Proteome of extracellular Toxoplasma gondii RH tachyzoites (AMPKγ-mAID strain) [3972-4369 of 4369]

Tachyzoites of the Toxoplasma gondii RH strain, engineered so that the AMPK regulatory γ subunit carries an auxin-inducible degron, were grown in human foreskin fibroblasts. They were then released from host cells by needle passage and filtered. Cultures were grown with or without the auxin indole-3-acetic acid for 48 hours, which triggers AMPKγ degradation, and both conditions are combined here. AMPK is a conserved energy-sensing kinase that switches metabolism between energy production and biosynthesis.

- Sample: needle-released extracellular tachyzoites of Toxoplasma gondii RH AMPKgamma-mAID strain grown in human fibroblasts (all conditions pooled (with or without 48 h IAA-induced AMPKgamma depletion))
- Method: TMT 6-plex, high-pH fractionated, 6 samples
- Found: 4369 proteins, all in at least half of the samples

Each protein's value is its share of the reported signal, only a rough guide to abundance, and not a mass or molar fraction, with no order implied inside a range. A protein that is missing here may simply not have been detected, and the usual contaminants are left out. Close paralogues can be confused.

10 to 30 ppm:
- TGGT1_203930 (Transmembrane protein)
- TGGT1_207960 (CCZ1/INTU/HSP4 first Longin domain-containing protein)
- TGGT1_208010 (Transmembrane protein)
- TGGT1_208710 (DNA/RNA non-specific endonuclease)
- TGGT1_212960A (Uncharacterized protein)
- TGGT1_215360 (Transmembrane protein)
- TGGT1_216470 (Uncharacterized protein)
- TGGT1_222920 (mbp-1 interacting protein-2a family protein)
- TGGT1_228330 (NLI interacting factor family phosphatase)
- TGGT1_230110 (Uncharacterized protein)
- TGGT1_232620 (Tyrosine specific protein phosphatases domain-containing protein)
- TGGT1_234200 (Uncharacterized protein)
- TGGT1_237530 (RNA-editing substrate-binding complex 6 protein domain-containing protein)
- TGGT1_239420 (protein kinase)
- TGGT1_240660 (rRNA-processing protein EFG1)
- TGGT1_240850 (WD domain, G-beta repeat-containing protein)
- TGGT1_240910 (C2 domain-containing protein)
- TGGT1_246020 (SprT domain-containing protein)
- TGGT1_249550 (Uncharacterized protein)
- TGGT1_250060 (DNA-directed RNA polymerase I RPA12)
- TGGT1_250900 (Transmembrane protein)
- TGGT1_254860 (Uncharacterized protein)
- TGGT1_260790 (RAP domain-containing protein)
- TGGT1_264730 (Uncharacterized protein)
- TGGT1_264960 (Uncharacterized protein)
- TGGT1_268770 (dual specificity phosphatase, catalytic domain-containing protein)
- TGGT1_270910 (acyltransferase domain-containing protein)
- TGGT1_273360 (ABC transporter transmembrane region domain-containing protein)
- TGGT1_277820 (Alpha/beta hydrolase family protein)
- TGGT1_277840 (Ras family protein)
- TGGT1_281610 (Uncharacterized protein)
- TGGT1_284010 (5-3 exonuclease, N-terminal resolvase family domain-containing protein)
- TGGT1_285480 (Uncharacterized protein)
- TGGT1_286190 (Transmembrane protein)
- TGGT1_290860 (putative amino acid transporter)
- TGGT1_291310 (putative V-ATPase subunit c proteolipid)
- TGGT1_291670 (DEAD/DEAH box helicase domain-containing protein)
- TGGT1_293660 (RAP domain-containing protein)
- TGGT1_295330 (Vps54 family protein)
- TGGT1_311040 (Uncharacterized protein)
- TGGT1_312905 (Clp1 P-loop domain-containing protein)
- TGGT1_313020 (STAS domain-containing protein)
- TGGT1_314295 (ribosomal l25 family protein)
- TGGT1_462963 (AP2 domain-containing protein)

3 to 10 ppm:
- POFUT2 (GDP-fucose protein O-fucosyltransferase 2)
- TGGT1_200010 (Uncharacterized protein)
- TGGT1_200370 (prenyltransferase and squalene oxidase repeat-containing protein)
- TGGT1_201180A (Transmembrane protein)
- TGGT1_201220 (zinc finger protein)
- TGGT1_201260 (sugar transporter ST3)
- TGGT1_202170 (Transmembrane protein)
- TGGT1_202360 (putative methylase)
- TGGT1_202470 (rRNA metabolism protein, SBDS family protein)
- TGGT1_202590 (Leu/Phe-tRNA protein transferase)
- TGGT1_202640 (RNA pseudouridine synthase superfamily protein)
- TGGT1_203420 (4-phosphopantetheinyl transferase domain-containing protein)
- TGGT1_203960 (Uncharacterized protein)
- TGGT1_205690 (Transmembrane protein)
- TGGT1_207020 (Uncharacterized protein)
- TGGT1_207080 (histone lysine acetyltransferase MYST-B)
- TGGT1_207910 (putative manganese resistance 1 protein)
- TGGT1_207920 (Transmembrane protein)
- TGGT1_208090 (5-formyltetrahydrofolate cyclo-ligase)
- TGGT1_208800 (mediator complex subunit MED18)
- TGGT1_208820 (1-deoxy-D-xylulose-5-phosphate synthase)
- TGGT1_209520 (WD domain, G-beta repeat-containing protein)
- TGGT1_209580 (RNA methylase family UPF0020 protein)
- TGGT1_209640 (Uncharacterized protein)
- TGGT1_210390 (WD domain, G-beta repeat-containing protein)
- TGGT1_210440 (polynucleotide adenylyltransferase)
- TGGT1_210781 (ubiquitin carboxyl-terminal hydrolase)
- TGGT1_212140 (Uncharacterized protein)
- TGGT1_212840 (HIT zinc finger protein)
- TGGT1_212850 (PI31 proteasome regulator C-terminal domain-containing protein)
- TGGT1_213370 (formin FRM3)
- TGGT1_213400 (zinc finger (CCCH type) motif-containing protein)
- TGGT1_213880 (Uncharacterized protein)
- TGGT1_214130 (Uncharacterized protein)
- TGGT1_214530 (DnaJ domain-containing protein)
- TGGT1_214560 (Chromatin assembly factor 1 subunit A)
- TGGT1_215440 (WWE domain-containing protein)
- TGGT1_215450 (aquaporin 1)
- TGGT1_215550 (Defects in morphology 1)
- TGGT1_216250 (RecF/RecN/SMC N terminal domain-containing protein)
- TGGT1_216275 (ACR, YggU family COG1872 domain-containing protein)
- TGGT1_216370 (Uncharacterized protein)
- TGGT1_216740A (riboflavin kinase)
- TGGT1_216770 (Transmembrane protein)
- TGGT1_216840 (Uncharacterized protein)
- TGGT1_216920 (mediator complex subunit MED8)
- TGGT1_217500 (HMG (high mobility group) box domain-containing protein)
- TGGT1_217550 (Dynactin subunit 6)
- TGGT1_217692 (Exostosin GT47 domain-containing protein)
- TGGT1_217770 (Uncharacterized protein)
- TGGT1_217780 (Sec20 protein)
- TGGT1_217790 (S1 RNA binding domain-containing protein)
- TGGT1_217830 (Phytanoyl-CoA dioxygenase (PhyH) superfamily protein)
- TGGT1_220175 (Uncharacterized protein)
- TGGT1_220230A (leucine rich repeat-containing protein)
- TGGT1_220230B (leucine rich repeat-containing protein)
- TGGT1_221250 (Phospho-2-dehydro-3-deoxyheptonate aldolase,related protein)
- TGGT1_221675B (Uncharacterized protein)
- TGGT1_221850 (putative prohibitin family protein)
- TGGT1_221900 (Awp1)
- TGGT1_222180 (Uncharacterized protein)
- TGGT1_223950 (Uncharacterized protein)
- TGGT1_224740 (DUF3752 domain-containing protein)
- TGGT1_224820 (Uncharacterized protein)
- TGGT1_224860 (putative exosome component 2)
- TGGT1_225780 (Transmembrane protein)
- TGGT1_225810 (BIR protein)
- TGGT1_225820 (Transmembrane protein)
- TGGT1_225910 (Uncharacterized protein)
- TGGT1_225980 (Uncharacterized protein)
- TGGT1_226050 (RBR-type E3 ubiquitin transferase)
- TGGT1_226080A (polyA polymerase)
- TGGT1_226850 (TBC domain-containing protein)
- TGGT1_227115 (Transmembrane protein)
- TGGT1_227890 (Uncharacterized protein)
- TGGT1_228180 (putative cytochrome C oxidase assembly factor COX15)
- TGGT1_228280 (Uncharacterized protein)
- TGGT1_229440 (zinc finger, C3HC4 type (RING finger) domain-containing protein)
- TGGT1_230050 (putative 50S ribosomal protein L3)
- TGGT1_231220 (Transmembrane protein)
- TGGT1_233760 (GPR180/TMEM145 transmembrane domain-containing protein)
- TGGT1_234180 (Uncharacterized protein)
- TGGT1_234440 (putative aminotransferase)
- TGGT1_234670 (actin-like family protein)
- TGGT1_234990 (Uncharacterized protein)
- TGGT1_235360 (Uncharacterized protein)
- TGGT1_235710 (Uncharacterized protein)
- TGGT1_236030 (Hikeshi-like N-terminal domain-containing protein)
- TGGT1_236510 (GAF domain-containing protein)
- TGGT1_236660 (START domain-containing protein)
- TGGT1_237840 (Uncharacterized protein)
- TGGT1_238870 (Uncharacterized protein)
- TGGT1_239070 (C2H2-type domain-containing protein)
- TGGT1_239440 (protein kinase (incomplete catalytic triad))
- TGGT1_239690 (ER membrane protein complex subunit 6)
- TGGT1_239830 (TBC domain-containing protein)
- TGGT1_240080 (Major facilitator family transporter)
- TGGT1_240243 (Transmembrane protein)
- TGGT1_240430 (glyoxalase family protein)
- TGGT1_242080 (Transmembrane protein)
- TGGT1_242240 (rhoptry kinase family protein ROP19A)
- TGGT1_242320 (B-box zinc finger domain-containing protein)
- TGGT1_242610 (WD domain, G-beta repeat-containing protein)
- TGGT1_243280B (Met-10+ like-protein)
- TGGT1_244050 (PPR repeat protein)
- TGGT1_244120 (CW-type domain-containing protein)
- TGGT1_244570 (Uncharacterized protein)
- TGGT1_244840 (zinc knuckle domain-containing protein)
- TGGT1_247280 (Rhodanese domain-containing protein)
- TGGT1_247960 (Uncharacterized protein)
- TGGT1_248150 (Uncharacterized protein)
- TGGT1_248160 (Ku domain-containing protein)
- TGGT1_248790 (Uncharacterized protein)
- TGGT1_248940 (Zinc knuckle protein)
- TGGT1_249790 (Acylphosphatase-like domain-containing protein)
- TGGT1_250955 (KRUF family protein)
- TGGT1_251610 (Uncharacterized protein)
- TGGT1_252250 (ATPase, AAA family protein)
- TGGT1_252310 (DNA polymerase epsilon p17 subunit)
- TGGT1_253170 (putative zinc carboxypeptidase)
- TGGT1_253640 (Ion transport domain-containing protein)
- TGGT1_253990 (Uncharacterized protein)
- TGGT1_254110 (tryptophanyl-tRNA synthetase (TrpRS1))
- TGGT1_254200 (anticodon binding domain-containing protein)
- TGGT1_254660 (ankyrin repeat-containing protein)
- TGGT1_254950 (RNA cap guanine-N2 methyltransferase)
- TGGT1_255670 (methyltransferase domain-containing protein)
- TGGT1_255940 (DPH-type MB domain-containing protein)
- TGGT1_257370 (Uncharacterized protein)
- TGGT1_257500 (Serine aminopeptidase S33 domain-containing protein)
- TGGT1_257625 (tetrahydrofolate dehydrogenase/cyclohydrolase, NAD(P)-binding domain-containing protein)
- TGGT1_257640 (RING-type E3 ubiquitin transferase)
- TGGT1_257780 (Transmembrane protein)
- TGGT1_257980 (ribosome recycling factor protein)
- TGGT1_258180 (ELMO domain-containing protein)
- TGGT1_258490 (G-patch domain-containing protein)
- TGGT1_258640 (adenylate kinase superfamily protein)
- TGGT1_258650 (putative protoheme ferro-lyase)
- TGGT1_258800 (rhoptry kinase family protein ROP31)
- TGGT1_258920 (Transmembrane protein)
- TGGT1_259168 (AAA+ ATPase domain-containing protein)
- TGGT1_259210 (jmjC domain-containing protein C2orf60)
- TGGT1_259230 (site-specific recombinase, phage integrase family protein)
- TGGT1_260390 (Uncharacterized protein)
- TGGT1_260450 (DEAD/DEAH box helicase domain-containing protein)
- TGGT1_260610 (methyltransferase)
- TGGT1_260650 (glycosyltransferase, group 2 family protein)
- TGGT1_260660 (putative 50S ribosomal protein L23)
- TGGT1_260800 (Uncharacterized protein)
- TGGT1_260850 (putative mitochondrial import inner membrane translocase subunit TIM10)
- TGGT1_261410 (protein-tyrosine-phosphatase)
- TGGT1_261970 (Transmembrane protein)
- TGGT1_262860 (putative ADP-ribosylation factor family protein 1)
- TGGT1_262990 (Uncharacterized protein)
- TGGT1_263085 (C3HC-type domain-containing protein)
- TGGT1_263210 (ubiquitin interaction motif domain-containing protein)
- TGGT1_263220 (rhoptry kinase family protein ROP21)
- TGGT1_265170 (Transmembrane protein)
- TGGT1_265500 (chloride transporter, chloride channel (ClC) family protein)
- TGGT1_265770 (Uncharacterized protein)
- TGGT1_266366 (BT1 family protein)
- TGGT1_266880 (putative dihydrouridine synthase)
- TGGT1_266920 (35-cyclic nucleotide phosphodiesterase domain-containing protein)
- TGGT1_267720 (transporter, cation channel family protein)
- TGGT1_268250 (WD domain, G-beta repeat-containing protein)
- TGGT1_268630 (YagE family protein)
- TGGT1_269480 (adaptor complexes medium subunit family protein)
- TGGT1_269630 (SUZ domain-containing protein)
- TGGT1_270000 (NAD dependent epimerase/dehydratase family protein)
- TGGT1_270190 (protein phosphatase 2C domain-containing protein)
- TGGT1_270200 (Transmembrane protein)
- TGGT1_270330 (putative cell-cycle-associated protein kinase)
- TGGT1_270370 (putative clathrin assembly protein AP19)
- TGGT1_271070 (Ubiquitin thioesterase OTU)
- TGGT1_271145 (SRS33)
- TGGT1_271470 (Uncharacterized protein)
- TGGT1_271870 (zinc carboxypeptidase superfamily protein)
- TGGT1_272000 (Uncharacterized protein)
- TGGT1_272040 (WD domain, G-beta repeat-containing protein)
- TGGT1_272320 (DHHC zinc finger domain-containing protein)
- TGGT1_272475 (protein kinase domain-containing protein)
- TGGT1_272670 (peptidase family M3 protein)
- TGGT1_273200 (Organic solute transporter ostalpha protein)
- TGGT1_273290 (Mpv17 / PMP22 family protein)
- TGGT1_273780 (SWI2/SNF2-containing protein)
- TGGT1_273815 (Uncharacterized protein)
- TGGT1_274110 (glycoprotease family protein)
- TGGT1_275400 (Uncharacterized protein)
- TGGT1_278060 (Mre11 DNA-binding domain-containing protein)
- TGGT1_278250 (RNA-editing substrate-binding complex 6 protein domain-containing protein)
- TGGT1_278600 (Uncharacterized protein)
- TGGT1_278640 (MIZ/SP-RING zinc finger domain-containing protein)
- TGGT1_278730 (putative guanine nucleotide-binding protein)
- TGGT1_278800 (zinc finger protein 36 family 3 protein)
- TGGT1_279350 (Transmembrane protein)
- TGGT1_280390 (HEAT repeat-containing protein)
- TGGT1_280460 (AP2 domain transcription factor AP2VIIa-2)
- TGGT1_281510 (putative ribonuclease H1 large subunit)
- TGGT1_282130 (Uncharacterized protein)
- TGGT1_282150 (Uncharacterized protein)
- TGGT1_283702 (FATC domain-containing protein)
- TGGT1_283900 (ATPase, AAA family protein)
- TGGT1_285220 (CAP-Gly domain-containing protein)
- TGGT1_285500 (Transmembrane protein)
- TGGT1_285660A (DEAD/DEAH box helicase domain-containing protein)
- TGGT1_285830 (Transmembrane protein)
- TGGT1_286620 (S1 RNA binding domain-containing protein)
- TGGT1_286770 (Transmembrane protein)
- TGGT1_287230 (inorganic anion transporter, sulfate permease (SulP) family protein)
- TGGT1_288260 (ADP-ribosylation factor family protein)
- TGGT1_288890 (Spc97/Spc98 family protein)
- TGGT1_288920 (ATP-binding cassette G family transporter ABCG96)
- TGGT1_288950 (AP2 domain transcription factor AP2IX-4)
- TGGT1_289200 (RAP domain-containing protein)
- TGGT1_289490 (serine/threonine specific protein phosphatase)
- TGGT1_289640 (Uncharacterized protein)
- TGGT1_289890 (Uncharacterized protein)
- TGGT1_291010 (Elongin-C)
- TGGT1_292170 (putative histone lysine methyltransferase, SET)
- TGGT1_292310 (RNA polymerase Rpb7, N-terminal domain-containing protein)
- TGGT1_293040 (Transmembrane protein)
- TGGT1_293240 (triacylglycerol lipase)
- TGGT1_294180 (tRNA -methyltransferase family protein)
- TGGT1_294840 (zinc finger (CCCH type) motif-containing protein)
- TGGT1_295080 (Uncharacterized protein)
- TGGT1_295400 (MINDY deubiquitinase domain-containing protein)
- TGGT1_295450 (sjoegren syndrome nuclear autoantigen 1 family protein)
- TGGT1_297170 (putative 50S ribosomal protein L17)
- TGGT1_297360 (Uncharacterized protein)
- TGGT1_297845 (Uncharacterized protein)
- TGGT1_297900 (Uncharacterized protein)
- TGGT1_298040 (Ribosome-binding factor A)
- TGGT1_299168 (ATPase, AAA family protein)
- TGGT1_300010 (Transmembrane protein)
- TGGT1_300270 (Uncharacterized protein)
- TGGT1_305060 (CAP-Gly domain-containing protein)
- TGGT1_305470 (Transmembrane protein)
- TGGT1_305600 (Uncharacterized protein)
- TGGT1_305760 (SP-RING-type domain-containing protein)
- TGGT1_306260 (Family UPF0007 protein)
- TGGT1_306300 (Uncharacterized protein)
- TGGT1_306320 (Myb family DNA-binding domain-containing protein)
- TGGT1_306550 (Transmembrane protein)
- TGGT1_306590 (Uncharacterized protein)
- TGGT1_306920 (Uncharacterized protein)
- TGGT1_308030 (Uncharacterized protein)
- TGGT1_309170 (TAF7-like RNA polymerase II TAF7L)
- TGGT1_309870 (PX domain-containing protein)
- TGGT1_309910 (Amino acid transporter transmembrane domain-containing protein)
- TGGT1_309920 (Uncharacterized protein)
- TGGT1_310100 (mannosyltransferase (pig-m) protein)
- TGGT1_310410 (WD domain, G-beta repeat-containing protein)
- TGGT1_311320 (Snare region anchored in the vesicle membrane carboxy-terminal protein)
- TGGT1_311390 (tRNA (guanine(9)-N(1))-methyltransferase)
- TGGT1_311660 (putative histone lysine methyltransferase, SET)
- TGGT1_311740 (Uncharacterized protein)
- TGGT1_311780 (Zn-containing alcohol dehydrogenase)
- TGGT1_311880 (GYF domain-containing protein)
- TGGT1_312140 (TRAPP trafficking subunit Trs65)
- TGGT1_312300 (Sec7 domain-containing protein)
- TGGT1_312310 (ATPase, AAA family protein)
- TGGT1_313030 (Inositol phospholipid synthesis protein Scs3p)
- TGGT1_313590A (FPL domain-containing protein)
- TGGT1_314270 (peptidyl-tRNA hydrolase domain-containing protein)
- TGGT1_314720 (putative Sedlin protein)
- TGGT1_314770 (tRNA (guanine-N1)-methyltransferase)
- TGGT1_314840 (ubiquitin carboxyl-terminal hydrolase)
- TGGT1_315470 (Transmembrane protein)
- TGGT1_315710 (Uncharacterized protein)
- TGGT1_315720 (Smg-4/UPF3 family protein)
- TGGT1_315910 (Uncharacterized protein)
- TGGT1_316260 (Transmembrane protein)
- TGGT1_316610 (Uncharacterized protein)
- TGGT1_318600 (DNA /pantothenate metabolism flavoprotein)
- TGGT1_319620 (Bestrophin)
- TGGT1_319670 (Multiple myeloma tumor-associated protein 2-like N-terminal domain-containing protein)
- TGGT1_319695 (Uncharacterized protein)
- TGGT1_320070 (CDK-activating kinase assembly factor MAT1 protein)
- TGGT1_320470 (Transmembrane protein)
- TGGT1_320700 (AP2 domain transcription factor AP2IV-1)
- TGGT1_321600 (Uncharacterized protein)
- TGGT1_363940 (putative transmembrane protein)
- TGGT1_410610 (Protein kinase domain-containing protein)
- TGGT1_462965 (formin domain-containing protein)

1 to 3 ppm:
- TGGT1_203840 (DEAD/DEAH box helicase domain-containing protein)
- TGGT1_208420 (Sodium:neurotransmitter symporter family protein)
- TGGT1_212940 (Condensin-2 complex subunit H2 C-terminal domain-containing protein)
- TGGT1_215600 (Uncharacterized protein)
- TGGT1_215940 (putative Acetyl-coenzyme A transporter)
- TGGT1_218560 (acetyl-coA carboxylase ACC2)
- TGGT1_218790 (elongation factor G C-terminus domain-containing protein)
- TGGT1_220480 (Uncharacterized protein)
- TGGT1_221280 (Uncharacterized protein)
- TGGT1_223780 (Uncharacterized protein)
- TGGT1_225130 (Uncharacterized protein)
- TGGT1_225410 (histone H3 centromeric CENH3)
- TGGT1_225960 (STE kinase)
- TGGT1_226270 (BOS complex subunit TMEM147)
- TGGT1_227140 (RlmI-like PUA domain-containing protein)
- TGGT1_227380 (Transmembrane protein)
- TGGT1_229450 (Uncharacterized protein)
- TGGT1_231625 (Transmembrane protein)
- TGGT1_233530 (Uncharacterized protein)
- TGGT1_237240 (Pre-rRNA-processing protein TSR2)
- TGGT1_237410 (protein phosphatase 2C domain-containing protein)
- TGGT1_241870 (tRNA ligase class I (E and Q), catalytic domain-containing protein)
- TGGT1_242720 (aspartyl protease ASP5)
- TGGT1_244300 (Uncharacterized protein)
- TGGT1_246140 (Alpha-ketoglutarate-dependent dioxygenase AlkB-like domain-containing protein)
- TGGT1_248570 (Trichohyalin)
- TGGT1_249020 (kinesin motor domain-containing protein)
- TGGT1_257770 (histone lysine methyltransferase SET2)
- TGGT1_259115 (ABC1 family protein)
- TGGT1_260840 (RAP domain-containing protein)
- TGGT1_262540 (putative protein kinase)
- TGGT1_262680 (Uncharacterized protein)
- TGGT1_264790 (Uncharacterized protein)
- TGGT1_268320 (Uncharacterized protein)
- TGGT1_269660 (TFIIH basal transcription factor complex helicase XPB subunit)
- TGGT1_269830 (RAP domain-containing protein)
- TGGT1_269940 (zinc finger motif, C2HC5-type protein)
- TGGT1_271090 (Uncharacterized protein)
- TGGT1_271370 (Uncharacterized protein)
- TGGT1_273400 (Saposin B-type domain-containing protein)
- TGGT1_274000 (Uncharacterized protein)
- TGGT1_277030 (putative isoleucyl-tRNA synthetase)
- TGGT1_277260 (Uncharacterized protein)
- TGGT1_278020 (Uncharacterized protein)
- TGGT1_284620 (Uncharacterized protein)
- TGGT1_286640 (GTPase)
- TGGT1_289760 (Biotin-acetyl-CoA-carboxylase ligase)
- TGGT1_291020 (myosin head (motor domain) domain-containing protein)
- TGGT1_292035 (Uncharacterized protein)
- TGGT1_295720 (putative sulfite oxidase)
- TGGT1_297492 (Uncharacterized protein)
- TGGT1_305870 (DAD family protein)
- TGGT1_306080 (ATP-dependent DNA helicase, RecQ family protein)
- TGGT1_311250 (BTB domain-containing protein)
- TGGT1_312370 (RNA pseudouridine synthase superfamily protein)
- TGGT1_312430 (60 kDa inner membrane protein)
- TGGT1_313385 (Uncharacterized protein)
- TGGT1_314240 (general transcription factor IIIC polypeptide 3 GTF3C3)
- TGGT1_319500 (Transmembrane protein)
- TGGT1_320620 (queuine tRNA ribosyl transferase)
- TGGT1_410800 (Uncharacterized protein)

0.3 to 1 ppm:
- TGGT1_204070 (YT521-B family protein)
- TGGT1_235402 (CorA family Mg2+ transporter protein)
- TGGT1_262840 (SPRY domain-containing protein)
- TGGT1_263690 (Dol-P-Glc:Glc(2)Man(9)GlcNAc(2)-PP-Dol alpha-1,2-glucosyltransferase)
- TGGT1_263785 (phosphatidate cytidylyltransferase)
- TGGT1_273660 (AP2 domain transcription factor AP2VIII-3)
- TGGT1_294940 (Transmembrane protein)
- TGGT1_316770 (undecaprenyl diphosphate synthase)

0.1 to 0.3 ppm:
- TGGT1_251560 (Uncharacterized protein)